== CTHT_0006280, PSP proline-rich domain-containing protein, Chaetomium thermophilum [G0RYD3] ==

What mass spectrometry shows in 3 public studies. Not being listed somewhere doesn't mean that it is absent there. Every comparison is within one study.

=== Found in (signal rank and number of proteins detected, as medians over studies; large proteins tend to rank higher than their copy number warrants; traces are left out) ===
- mycelium [rank 1400 of 3700 (1 study)]
- cultured cells [rank 3000 of 5000 (1 study)]

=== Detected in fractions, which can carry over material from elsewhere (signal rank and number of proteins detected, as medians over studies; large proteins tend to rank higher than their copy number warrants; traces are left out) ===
- cultured cells, high-molecular-weight SEC fractions [rank 460 of 3000 (1 study)]